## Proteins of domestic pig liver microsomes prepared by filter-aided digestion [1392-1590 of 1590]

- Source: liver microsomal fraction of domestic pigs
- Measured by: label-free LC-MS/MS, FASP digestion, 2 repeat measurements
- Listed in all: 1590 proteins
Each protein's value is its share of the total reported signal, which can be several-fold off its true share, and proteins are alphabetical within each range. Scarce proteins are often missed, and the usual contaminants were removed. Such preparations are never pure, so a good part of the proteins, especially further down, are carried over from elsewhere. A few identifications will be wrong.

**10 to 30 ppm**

| gene name | protein |
| --- | --- |
| ABCF1 | ATP-binding cassette sub-family F member 1 |
| ABHD6 | Abhydrolase domain containing 6 |
| AGO2 | Protein argonaute-2 |
| AMPD2 | AMP deaminase |
| ARL1 | ADP ribosylation factor like GTPase 1 |
| ARSD | Arylsulfatase D |
| ASPSCR1 | ASPSCR1, UBX domain containing tether for SLC2A4 |
| ATL2 | Atlastin GTPase 2 |
| BAG6 | Large proline-rich protein BAG6 |
| C6H1orf50 | Chromosome 6 C1orf50 homolog |
| CAPN1 | Calpain-1 catalytic subunit |
| CD163 | Scavenger receptor cysteine-rich type 1 protein M130 |
| COMMD9 | COMM domain containing 9 |
| COPS5 | COP9 signalosome complex subunit 5 |
| COPS8 | COP9 signalosome subunit 8 |
| CTNNBL1 | Beta-catenin-like protein 1 |
| CYCS | Cytochrome c |
| DCAF8 | DDB1- and CUL4-associated factor 8 |
| DDRGK1 | DDRGK domain-containing protein 1 |
| DDX23 | DEAD (Asp-Glu-Ala-Asp) box polypeptide 23 |
| DHX15 | Pre-mRNA-splicing factor ATP-dependent RNA helicase DHX15 |
| EGFR | Receptor protein-tyrosine kinase |
| EIF3J | Eukaryotic translation initiation factor 3 subunit J |
| ELP1 | Elongator complex protein 1 |
| EML4 | Echinoderm microtubule associated protein like 4 |
| F12 | Coagulation factor XII |
| FLOT1 | Flotillin-1 |
| FUK | Fucokinase |
| FUS | RNA-binding protein FUS |
| HNRNPUL2 | Uncharacterized protein |
| HUWE1 | HECT, UBA and WWE domain containing 1, E3 ubiquitin protein ligase |
| IARS2 | Isoleucyl-tRNA synthetase 2, mitochondrial |
| IFIT3 | Interferon-induced protein with tetratricopeptide repeats 1 |
| ISYNA1 | Inositol-3-phosphate synthase 1 |
| IVNS1ABP | Influenza virus NS1A-binding protein |
| LGALS1 | Galectin-1 |
| LOC102159510 | Polyprenol dehydrogenase |
| LRPAP1 | Alpha-2-macroglobulin receptor-associated protein precursor |
| MACROD1 | MACRO domain containing protein 1 |
| MAP2K2 | Dual specificity mitogen-activated protein kinase kinase 2 |
| MCCC1 | Methylcrotonoyl-CoA carboxylase 1 |
| MCCC2 | Methylcrotonoyl-CoA carboxylase 2 |
| MGMT | O-6-methylguanine-DNA methyltransferase |
| MLYCD | Malonyl-CoA decarboxylase |
| MRPL38 | Mitochondrial ribosomal protein L38 |
| NAPG | NSF attachment protein gamma |
| NDUFS2 | NADH:ubiquinone oxidoreductase core subunit S2 |
| PACSIN2 | Protein kinase C and casein kinase substrate in neurons 2 |
| PAFAH1B1 | Platelet-activating factor acetylhydrolase IB subunit alpha |
| PARVA | Parvin alpha |
| PDXK | Pyridoxal kinase |
| PHKA2 | Phosphorylase b kinase regulatory subunit |
| PHKB | Phosphorylase b kinase regulatory subunit |
| PICALM | Phosphatidylinositol-binding clathrin assembly protein |
| PRKAR2A | cAMP-dependent protein kinase type II-alpha regulatory subunit |
| RBM4B | RNA-binding protein 4B |
| RNH1 | Ribonuclease inhibitor |
| S100A8 | Protein S100 |
| SARS | Seryl-tRNA synthetase |
| SART3 | Squamous cell carcinoma antigen recognized by T cells 3 |
| SF3A1 | Splicing factor 3a subunit 1 |
| SLA-DQB | SLA class II histocompatibility antigen, DQ haplotype D beta chain |
| SPRYD4 | SPRY domain containing 4 |
| SRRM1 | Serine and arginine repetitive matrix 1 |
| SRSF6 | Serine/arginine-rich splicing factor 6 |
| SUOX | Sulfite oxidase, mitochondrial |
| SUPT5H | Transcription elongation factor SPT5 |
| SYPL1 | Uncharacterized protein |
| TALDO1 | Transaldolase |
| TAP2 | Antigen peptide transporter 2 |
| THNSL2 | Uncharacterized protein |
| TM9SF2 | Transmembrane 9 superfamily member |
| TRAP1 | Heat shock protein 75 kDa, mitochondrial |
| TRIM28 | Tripartite motif containing 28 |
| WDFY1 | WD repeat and FYVE domain-containing protein 1 |
| WDR11 | WD repeat domain 11 |

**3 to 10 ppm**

| gene | description |
| --- | --- |
| ABHD10 | Abhydrolase domain containing 10 |
| ACSF3 | Acyl-CoA synthetase family member 3 |
| ACTL6A | Actin like 6A |
| ADK | Adenosine kinase |
| AHCYL1 | Adenosylhomocysteinase 2 |
| ANK1 | Ankyrin 1 |
| AP1S1 | AP complex subunit sigma |
| API5 | Apoptosis inhibitor 5 |
| ARFGEF2 | ADP ribosylation factor guanine nucleotide exchange factor 2 |
| ATP13A1 | Cation-transporting ATPase |
| C7 | Complement component C7 |
| CA1 | Carbonic anhydrase 1 |
| CACNA2D1 | Voltage-dependent calcium channel subunit alpha-2/delta-1 preproprotein |
| CASP3 | Caspase-3 |
| CCDC171 | Coiled-coil domain containing 171 |
| CD302 | CD302 antigen |
| CD61 | Integrin beta |
| CHD4 | Chromodomain helicase DNA binding protein 4 |
| CHD5 | Chromodomain helicase DNA binding protein 5 |
| CHMP6 | Charged multivesicular body protein 6 |
| CLCC1 | Chloride channel CLIC like 1 |
| CLIP1 | CAP-Gly domain containing linker protein 1 |
| CMTR2 | Cap methyltransferase 2 |
| COL18A1 | Collagen type XVIII alpha 1 chain |
| CPNE3 | Copine 3 |
| CPSF6 | Cleavage and polyadenylation specificity factor subunit 6 |
| CYP4V2 | Cytochrome P450 family 4 subfamily V member 2 |
| DAO | D-amino-acid oxidase |
| DDT | D-dopachrome decarboxylase |
| DDX19B | DEAD-box helicase 19B |
| DDX21 | DEAD (Asp-Glu-Ala-Asp) box helicase 21 |
| DDX41 | DEAD (Asp-Glu-Ala-Asp) box polypeptide 41 |
| DHRS3 | Dehydrogenase/reductase 3 |
| DPM1 | Dolichol-phosphate mannosyltransferase subunit 1 |
| EEFSEC | Eukaryotic elongation factor, selenocysteine-tRNA specific |
| EIF5 | Uncharacterized protein |
| ELMO1 | Engulfment and cell motility 1 |
| ELOC | Elongin C |
| ELP3 | Elongator complex protein 3 |
| EPX | Eosinophil peroxidase |
| ERAP1 | Aminopeptidase |
| ERO1A | ERO1-like protein alpha |
| FAF2 | Fas associated factor family member 2 |
| FBLN1 | Fibulin-1 |
| GBA3 | Glucosylceramidase beta 3 (gene/pseudogene) |
| GBF1 | Golgi brefeldin A resistant guanine nucleotide exchange factor 1 |
| GDI1 | Rab GDP dissociation inhibitor |
| GOLGA2 | Uncharacterized protein |
| GOLGB1 | Golgin B1 |
| GRB2 | Growth factor receptor-bound protein 2 |
| IDH3B | Isocitrate dehydrogenase |
| IFI30 | Gamma-interferon-inducible-lysosomal thiol reductase |
| IGF2R | Cation-independent mannose-6-phosphate receptor precursor |
| IMPA1 | Inositol monophosphatase 1 |
| KIAA1217 | KIAA1217 |
| KNG1 | Kininogen 1 |
| LAMB2 | Laminin subunit beta 2 |
| LIMS1 | LIM and senescent cell antigen-like-containing domain protein |
| LOC100522498 | Eukaryotic translation initiation factor 5 |
| LOC100624333 | Acyltransferase |
| LRRFIP1 | Uncharacterized protein |
| MIA2 | Uncharacterized protein |
| MMAB | Methylmalonic aciduria (cobalamin deficiency) cblB type |
| MRPL15 | 39S ribosomal protein L15, mitochondrial |
| MRPL2 | 39S ribosomal protein L2, mitochondrial |
| MRPL37 | Mitochondrial ribosomal protein L37 |
| MRPL47 | Mitochondrial ribosomal protein L47 |
| MRPL49 | 39S ribosomal protein L49, mitochondrial |
| MRPS18A | Mitochondrial ribosomal protein S18A |
| MRPS5 | Mitochondrial ribosomal protein S5 |
| MTREX | Mtr4 exosome RNA helicase |
| NADSYN1 | Glutamine-dependent NAD(+) synthetase |
| NAGA | Alpha-galactosidase |
| NECAP2 | NECAP endocytosis associated 2 |
| NEK9 | NIMA related kinase 9 |
| NFS1 | Cysteine desulfurase, mitochondrial |
| NGFR | Nerve growth factor receptor |
| NHLRC3 | NHL repeat containing 3 |
| ODR4 | Odr-4 GPCR localization factor homolog |
| OSGEP | O-sialoglycoprotein endopeptidase |
| PARP1 | Poly [ADP-ribose] polymerase |
| PDCL3 | Phosducin like 3 |
| PDLIM5 | PDZ and LIM domain 5 |
| PHF5A | PHD finger protein 5A |
| PHYHD1 | Phytanoyl-CoA dioxygenase domain containing 1 |
| PI4KA | Phosphatidylinositol 4-kinase alpha |
| PLGRKT | Plasminogen receptor (KT) |
| PLRG1 | Pleiotropic regulator 1 |
| POLR2B | DNA-directed RNA polymerase subunit beta |
| PRCP | Prolylcarboxypeptidase |
| PSMD10 | Proteasome 26S subunit, non-ATPase 10 |
| PUS7 | Pseudouridylate synthase 7 (putative) |
| RALA | RAS like proto-oncogene A |
| RBM8A | RNA-binding protein 8A |
| RIC8A | RIC8 guanine nucleotide exchange factor A |
| RPL29 | Large ribosomal subunit protein eL29 |
| SAMHD1 | Deoxynucleoside triphosphate triphosphohydrolase SAMHD1 |
| SCPEP1 | Carboxypeptidase |
| SERPING1 | Plasma protease C1 inhibitor precursor |
| SLC25A15 | Mitochondrial ornithine transporter 1 |
| SLC25A20 | Solute carrier family 25 member 20 |
| SPTA1 | Spectrin alpha, erythrocytic 1 |
| SRPRB | SRP receptor beta subunit |
| SRSF4 | Serine/arginine-rich splicing factor 4 |
| SYNGR2 | Synaptogyrin |
| TOMM70 | Translocase of outer mitochondrial membrane 70 |
| TOP1 | DNA topoisomerase I |
| TPD52L2 | Uncharacterized protein |
| TXNDC12 | Thioredoxin domain containing 12 |
| UFL1 | E3 UFM1-protein ligase 1 |
| USP10 | Ubiquitin specific peptidase 10 |
| USP24 | Ubiquitin specific peptidase 24 |
| VPS29 | Vacuolar protein sorting-associated protein 29 |
| XPNPEP2 | Xaa-Pro aminopeptidase 2 |
| YTHDC1 | YTH domain containing 1 |

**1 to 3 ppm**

| symbol | protein |
| --- | --- |
| CPB2 | Carboxypeptidase B2 |
| DHRS7B | Dehydrogenase/reductase 7B |
| GCAT | Glycine C-acetyltransferase |
| KLKB1 | Plasma kallikrein |
| SLC44A1 | Solute carrier family 44 member 1 |
| SNAP23 | Synaptosomal-associated protein |

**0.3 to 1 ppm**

| gene | name |
| --- | --- |
| ITGA1 | Integrin subunit alpha 1 |
| SYNE2 | Spectrin repeat containing nuclear envelope protein 2 |